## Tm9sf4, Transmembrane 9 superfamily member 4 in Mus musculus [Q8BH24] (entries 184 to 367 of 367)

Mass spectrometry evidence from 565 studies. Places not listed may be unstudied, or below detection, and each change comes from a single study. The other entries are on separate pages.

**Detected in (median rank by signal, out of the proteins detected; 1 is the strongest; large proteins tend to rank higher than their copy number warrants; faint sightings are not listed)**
CD8+ T cells: #2400 of 6700 (11 studies, middle half 1900 to 3300)
Ba/F3 cells: #2300 of 5700 (1 study)
bone marrow inflammatory monocytes: #2400 of 6700 (1 study)
AML cells: #2200 of 5600 (1 study)
pancreatic cancer organoids: #2200 of 5100 (1 study)
thalamus: #2800 of 8800 (1 study)
osteoclasts: #1800 of 3400 (1 study)
cerebellum: #2400 of 6000 (7 studies, 2000 to 4500)
T cells: #2400 of 6100 (3 studies, 1600 to 2900)
head: #2400 of 5800 (1 study)
peritoneal mast cells: #2200 of 4700 (1 study)
embryonic stem cells: #2200 of 5000 (19 studies, middle half 1600 to 3100)
embryonic cerebral cortex: #2500 of 6200 (2 studies, 1800 to 3100)
neural retina: #2500 of 6200 (2 studies, 2200 to 2800)
peritoneal exudate cells: #2200 of 4700 (1 study)
CD4+ T cells: #2700 of 7100 (6 studies, 1800 to 3600)
hippocampal CA pyramidal cell layer: #2000 of 3800 (1 study)
mast cells: #2600 of 6600 (1 study)
liver sinusoidal endothelial cells: #2600 of 6500 (1 study)
immortalized bone marrow-derived macrophages: #2200 of 4600 (4 studies, 1200 to 3000)
CLU177 cells: #2100 of 4100 (1 study)
forebrain: #2800 of 7600 (1 study)
retina: #2400 of 5400 (6 studies, 2200 to 2500)
spinal cord: #2400 of 5300 (2 studies, 830 to 4000)
3T3-L1 adipocytes: #1800 of 3000 (1 study)
reprogrammed hepatocytes: #2100 of 3800 (1 study)
activated splenocytes: #2400 of 5000 (1 study)
MH22a cells: #2700 of 6300 (1 study)
bone marrow monocytes: #2200 of 4100 (1 study)
kidney tubules: #2700 of 6100 (2 studies, 2500 to 2900)
granulosa cells: #2000 of 3200 (1 study)
hippocampus: #2700 of 5900 (18 studies, middle half 2500 to 3000)
lung adenocarcinoma cells: #2600 of 5500 (1 study)
glomeruli: #3500 of 9700 (1 study)
E0771 cells: #2700 of 6000 (1 study)
liver-recruited macrophages: #2400 of 4600 (1 study)
activated B cells: #3100 of 7800 (2 studies, 2500 to 3700)
forepaw: #2100 of 3500 (1 study)
bone marrow neutrophils: #2300 of 4100 (2 studies, 1900 to 2700)
hypothalamus: #2900 of 6700 (4 studies, 1800 to 3400)
heart: #2500 of 4900 (10 studies, middle half 2300 to 2800)
midbrain: #2500 of 5100 (1 study)
blood myeloid cells: #2800 of 6000 (1 study)
blood progenitor cells: #3300 of 8300 (1 study)
right atrium: #2700 of 5500 (2 studies, 2300 to 3100)
heart left ventricle: #2600 of 5000 (1 study)
naive CD4+ T cells: #2400 of 4200 (2 studies, 1700 to 3000)
ML-1 cells: #3100 of 7000 (1 study)
brain: #2800 of 6000 (24 studies, middle half 2100 to 3400)
spleen B cells: #2800 of 5900 (2 studies, 2800 to 2900)
Th17 cells: #2500 of 4600 (2 studies, 1700 to 3400)
left atrium: #2700 of 5300 (2 studies, 2300 to 3100)
preCFU-E bone marrow progenitors: #2500 of 4400 (1 study)
Th2 cells: #3200 of 7200 (2 studies, 2500 to 3900)
lung neutrophils: #2400 of 4000 (2 studies, 2200 to 2600)
retinal progenitor cells: #2600 of 4700 (1 study)
blood basophils: #2300 of 3700 (1 study)
forearm bone: #3100 of 6400 (1 study)
B cells: #3000 of 6000 (3 studies, 2100 to 3600)
left ventricle: #2700 of 4800 (3 studies, 2700 to 2900)
dentate gyrus granule cell layer: #2400 of 3700 (1 study)
NCU10K cells: #2400 of 3600 (1 study)
aorta: #2700 of 4600 (2 studies, 2400 to 3000)
pelvis: #3100 of 6100 (1 study)
striatum: #3500 of 7800 (3 studies, 3200 to 4300)
LM3 cells: #3000 of 5800 (1 study)
femur: #3200 of 6200 (1 study)
preMegE bone marrow progenitors: #2600 of 4200 (1 study)
muscle: #2400 of 3500 (1 study)
thoracic aorta: #3600 of 7900 (1 study)
soleus muscle: #2900 of 5000 (3 studies, 2900 to 3300)
T-cell blasts: #2700 of 4100 (1 study)
cerebral cortex: #3400 of 6800 (7 studies, 2100 to 4700)
circle of Willis: #2700 of 4000 (1 study)
iKras PDAC cells: #3000 of 5100 (1 study)
prefrontal cortex: #3200 of 5600 (4 studies, 2400 to 4100)
calvaria: #2900 of 4600 (1 study)
Pfa1 cells: #2800 of 4100 (1 study)
right ventricle: #3000 of 4800 (2 studies, 2700 to 3400)
kidney medullary cells: #2900 of 4200 (1 study)
cortical GFP-negative cells: #3000 of 4700 (1 study)
B16-F10 cells: #3900 of 7400 (1 study)
naive CD8+ T cells: #3200 of 4700 (2 studies, 2900 to 3500)
diaphragm: #3700 of 6100 (1 study)
pluripotent stem cells: #4000 of 7000 (1 study)

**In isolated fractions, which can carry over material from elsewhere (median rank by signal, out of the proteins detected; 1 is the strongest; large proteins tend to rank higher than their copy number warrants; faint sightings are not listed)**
COPI vesicles: #20 of 560 (1 study)
stem cells, chromatin: #87 of 4600 (1 study)
lung, extracellular vesicles: #200 of 2600 (1 study)
GT1-7 cells, light organelle pellet: #260 of 3500 (1 study)
placenta, extracellular vesicles: #180 of 1200 (1 study)
bone marrow, membranes: #580 of 8500 (1 study)
GT1-7 cells, mitochondria: #390 of 3400 (1 study)
splenic dendritic cells, plasma membrane: #250 of 1400 (1 study)
neocortex, polysomes: #360 of 2000 (1 study)
small intestinal epithelial cells, membranes: #650 of 6400 (1 study)
intestine, integral membranes: #380 of 1900 (1 study)
brown adipocytes, mitochondria: #510 of 3200 (1 study)
hepatic stellate cells, membranes: #630 of 3900 (1 study)
B16-F10 cells, protein aggregates: #380 of 1400 (1 study)
adipocytes, extracellular vesicles: #460 of 1800 (1 study)
embryonic fibroblasts, membranes: #800 of 3700 (1 study)
spleen, integral membranes: #620 of 2200 (1 study)
brain, extracellular vesicles: #620 of 2100 (1 study)
cortical neuron soma, soma: #1300 of 5800 (1 study)
mesothelial cells, membranes: #1400 of 6000 (1 study)
liver, cytoplasm: #1600 of 6600 (1 study)
gonadal white adipocytes, culture medium: #1700 of 6900 (1 study)
brain microvessels, microvascular fragments: #2300 of 9100 (1 study)
lung, nuclear extract: #2200 of 7400 (1 study)
striatum, synaptosomes: #2300 of 7800 (1 study)

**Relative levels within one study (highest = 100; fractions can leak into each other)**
right atrium 100, left atrium 97, right ventricle 20, left ventricle 15
podocytes 100, glomerular endothelial cells 46, mesangial cells 33
lung 100, thymus 38, spleen 37
large intestine 100, stomach 44, liver 28, gonadal adipose tissue 27, down to heart 9
dorsal root ganglion 100, paw skin 61, dorsal spinal cord 47, sciatic nerve 36
fractions of neural stem cells: whole 100, nucleus 79, cytosol 37
fractions of 4T1 cells: motile vesicles 100, 2800 g pellet 83, blebbisomes 30, large extracellular vesicles 20, down to small extracellular vesicles 13

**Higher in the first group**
obese vs lean mice, SEC-isolated AdEVs — adipocyte-derived extracellular vesicles from epididymal white adipose tissue of male C57BL/6J mice, isolated by size-exclusion chromatography — 1.9x (n=4)
LPS + IL-4 stimulation vs naive — primary B cells from mouse lymph nodes, activated in culture — 2.6x (n=3)
LPS and IL-4 (24 h) vs naive — CD19+ B cells sorted from lymph nodes of adult C57BL/6 mice — 1.6x (n=3)
anti-CD40 + IL-4 (40 h) vs naive — B cells purified from lymph nodes of adult C57BL/6 mice — 1.9x (n=3)
anti-IgM + anti-CD40 + IL-4 (40 h) vs naive — B cells purified from lymph nodes of adult C57BL/6 mice — 1.5x (n=3)
anti-IgM + IL-4 (40 h) vs naive — B cells purified from lymph nodes of adult C57BL/6 mice — 1.6x (n=3)
Cstb knockout vs wild type — cerebellar synaptosomes of postnatal day 14 mice — 1.7x (n=5)
wild-type C. rodentium-attached cells (6 dpi) vs uninfected — EpCAM+ colonic epithelial cells sorted from distal colon of C57BL/6 mice — 1.3x (n=3)
CRM12 C. rodentium-attached cells (6 dpi) vs uninfected — EpCAM+ colonic epithelial cells sorted from distal colon of C57BL/6 mice — 1.6x (n=3)
CYLD-deficient vs wild-type, day 3 of reprogramming — mouse embryonic fibroblasts and early iPSC colonies during reprogramming with Yamanaka factors — 1.9x (n=3)
CYLD-deficient vs wild-type, day 4 of reprogramming — mouse embryonic fibroblasts and early iPSC colonies during reprogramming with Yamanaka factors — 1.6x (n=3)
COX10 knockout vs wild type — gastrocnemius muscle of adult male mice — 2.6x (n=3)
cardiac-specific Cox10 knockout vs wild type — heart of young mice — 1.5x (n=5)
DEN-induced tumor vs saline-treated liver — mitochondria isolated from liver of adult C3H/HeJ mice — 3.6x (n=8)
DEN-induced tumor vs nontumor tissue of DEN-treated mice — mitochondria isolated from liver of adult C3H/HeJ mice — 2.5x (n=9)
Apc/Smad4 intestinal cancer cachexia vs wild-type littermates, males — liver of C57BL/6N-background mice — 1.3x (n=2)
high-fat diet vs regular chow diet, 6 months — liver of Ldlr-deficient mice — 8.6x (n=6)
hepatocyte-specific Atg7 knockout vs control — cytoplasmic fraction of livers from 3-month-old C57BL/6 mice — 1.9x
hepatocyte Atg7 knockout with p62 S351A vs control — cytoplasmic fraction of livers from 3-month-old C57BL/6 mice — 1.9x
hepatocyte Atg7 knockout with p62 T352A vs control — cytoplasmic fraction of livers from 3-month-old C57BL/6 mice — 1.8x
C26 tumour-bearing cachexia vs PBS control, both vehicle-treated — liver of adult male CD2F1 mice — 1.7x (n=4)
bleomycin vs saline, in Vcan heterozygous mice — lung tissue of mice — 1.8x (n=3)
IgE, IL-4 and IL-33 vs untreated — cultured primary mouse mast cells — 1.5x (n=4)
osmotic stress (sucrose 450 mosm/L, 24 h) vs control medium, both Bpgm knockdown — mouse embryonic fibroblast (MEF) cells — 1.5x (n=5)
APP NL-G-F knock-in vs wild type, 6 months old — CD11b-positive microglia isolated from cerebrum of mice — 1.6x (n=3)
APP NL-G-F knock-in vs wild type, 12 months old — CD11b-positive microglia isolated from cerebrum of mice — 2.1x (n=3)
24 h activation with anti-CD3/CD28 vs resting, young mice — naive CD4+ T cells purified from spleens of mice — 2.7x (n=3)
E15.5 vs E14 — neocortex lysate of CD-1 mice — 2.2x (n=3)
beta-cell Atg7 knockout vs littermate control — islets of Langerhans from young adult mice — 1.6x (n=3)
24 h 2D culture of primary hepatocytes vs whole liver — primary hepatocytes isolated from liver of adult male C57BL/6NTac mice and 2D-cultured vs liver of adult male C57BL/6NTac mice — 2.2x (n=8)
LPS vs untreated, in ROSA control knockout cells — RAW264.7-Dox-Cas9 mouse macrophage cells with Cas9 induced by doxycycline — 1.6x (n=3)
zygotene vs leptotene spermatocytes — sorted male germ cells from mouse testis — 1.7x (n=3)
high-fat diet vs control diet — subcutaneous white adipose tissue of adult male C57BL/6 mice — 1.5x (n=6)

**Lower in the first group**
MYCi361 vs untreated, both activated — primary B cells from mouse lymph nodes — 3.2x (n=3)
blastocyst vs full-grown oocyte — blastocysts from C57BL/6J female x PWK/PhJ male mice, cultured in vitro from 8-cell embryos vs full-grown oocytes of C57BL/6J female mice — 1.7x (n=2)
4 weeks vs 1 week of age — brain of C57BL/6J mice — 1.7x (n=9)
48 h of epiblast-like cell induction vs untreated — mouse embryonic stem cells (E14TG2a) differentiated towards epiblast-like cells — 1.5x (n=4)
72 h of epiblast-like cell induction vs untreated — mouse embryonic stem cells (E14TG2a) differentiated towards epiblast-like cells — 1.5x (n=4)
serum/LIF steady state vs 2iL ground state — mouse E14Tg2a embryonic stem cells — 1.8x (n=3)
2iL to serum/LIF for 7 days vs 2iL — mouse E14Tg2a embryonic stem cells — 1.6x (n=3)
epiblast-like cells (48 h differentiation) vs naive embryonic stem cells, both wild type — epiblast-like cells differentiated for 48 h from mouse J1 embryonic stem cells vs naive mouse J1 embryonic stem cells cultured in 2i/LIF — 3.2x (n=3)
heterozygous Chchd10 mutant knock-in vs wild type — heart tissue of mice — 1.4x (n=4)
Rbm20 R636Q knock-in vs wild type — NP-40 soluble fraction of left ventricles of 14-17 week old mice — 1.3x (n=6)
old (24 months) vs young (3 months) — whole lung of C57BL/6 mice — quantified only in young (n=4)
Mfn2 knockout vs control, at 8 weeks — YFP-high sorted Purkinje neurons of mice — 3.2x (n=3)
14-week-old vs 4-week-old females — sciatic nerve of C57BL/6J mice — 1.9x (n=3)

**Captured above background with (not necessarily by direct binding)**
Tfam-FLAG vs wild-type anti-FLAG pull-down, high-salt buffer — anti-FLAG pull-downs from crude mitochondria of colon of 13-week-old mice — quantified only in FLAG high salt (n=4)
hydroxylamine-treated vs no-hydroxylamine control, untreated cells — acyl-biotin exchange pull-downs from immortalized mouse bone marrow-derived macrophages — 2.8x (n=3)
hydroxylamine-treated vs no-hydroxylamine control, LPS-stimulated cells — acyl-biotin exchange pull-downs from immortalized mouse bone marrow-derived macrophages — 5.6x (n=3)
photocatalyst CAT-S labeling vs no-catalyst control — streptavidin pull-downs of mitochondrial proximity-labeled proteins from dissociated kidney cells of healthy C57BL/6 mice — 2.3x (n=3)
LysoTag (L+) lysosome IP vs control (L-) IP — lysosome immunoprecipitates from liver of adult mice — 78x (n=3)

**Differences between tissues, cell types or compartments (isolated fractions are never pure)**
MoVes vs small EVs — extracellular vesicles from mouse 4T1 breast cancer cells — 8.4x higher (n=3)
MoVes vs large EVs — extracellular vesicles from mouse 4T1 breast cancer cells — 4.3x higher (n=3)
isolated brain endothelial cells vs full brain tissue — Mus musculus — 3.6x higher (n=4)
secretory progenitors and deep crypt secretory cells vs stem cells — Mus musculus — 2.6x higher (n=3)
dorsal spinal cord vs dorsal root ganglia — Mus musculus — 2.1x lower (n=6)
RFP-positive vs reporter-negative cells — FACS-sorted cells from mouse embryonic stem cell-derived gastruloids — 1.5x higher (n=3)
kidney vs brain — Mus musculus — 1.5x higher (n=2)
kidney vs liver, ZT4 — Mus musculus nuclear extract — 1.6x lower (n=3)
left atrium vs left ventricle — heart tissue of mice — 6.6x higher (n=3)
Lgr5-high cells vs Lgr5-low cells — Mus musculus — 1.6x lower (n=12)
liver vs brain — Mus musculus — 1.5x higher (n=2)
lung vs kidney — Mus musculus — quantified only in lung (n=3)
podocytes vs endothelial cells — Mus musculus — 2.1x higher (n=5)
right atrium vs right ventricle — heart tissue of mice — 4.7x higher (n=3)
exosomes vs parental cell lysate — Mus musculus T-cell blasts — 3.1x higher (n=3)
exosomes vs parental cell lysate — Mus musculus T-cell blasts — 7.1x higher (n=3)